Title: Cyp6a23 Probable cytochrome P450 6a23 in Drosophila melanogaster [Q9V771]

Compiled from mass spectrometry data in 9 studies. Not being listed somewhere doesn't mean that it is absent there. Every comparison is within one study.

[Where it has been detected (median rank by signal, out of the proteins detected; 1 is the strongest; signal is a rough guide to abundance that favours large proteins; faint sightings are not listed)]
midgut	no. 660 of 1400 (3 studies, 87 to 1400)
whole body	no. 1500 of 4900 (2 studies, 1500 to 1600)
head	no. 1800 of 5100 (2 studies, 1100 to 2500)
flight muscle	no. 1400 of 2200 (1 study)
larva	no. 2200 of 5100 (2 studies, 1100 to 3400)
prepupa	no. 3800 of 6900 (1 study)

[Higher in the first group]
POLγ exonuclease-deficient mtDNA mutator vs tamas wild-type control [whole third instar Drosophila melanogaster larvae]: 1.9-fold (n=4)
heterozygous dilp1 mutation vs mtDNA mutator alone [whole third instar Drosophila melanogaster larvae]: 1.9-fold (n=4)
heterozygous tim14 mutation vs mtDNA mutator alone [whole third instar Drosophila melanogaster larvae]: 1.7-fold (n=4)
Lsp2 knockdown vs control [Drosophila melanogaster prepupae]: 6.1-fold (n=6)